# CL 36:2_36:2

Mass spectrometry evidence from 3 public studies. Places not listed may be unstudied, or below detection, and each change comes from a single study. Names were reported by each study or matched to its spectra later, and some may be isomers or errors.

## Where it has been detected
- right ventricle (Ovis aries) [2 studies]
- brain (Mus musculus) [1 study]
- brown adipose tissue (Mus musculus) [1 study]
- skeletal muscle (Mus musculus) [1 study]
- testis (Mus musculus) [1 study]

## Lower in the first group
- Fads2 knockout vs wild type — brain of 8-10 week old male C57BL/6J mice — 1.7x (n=3)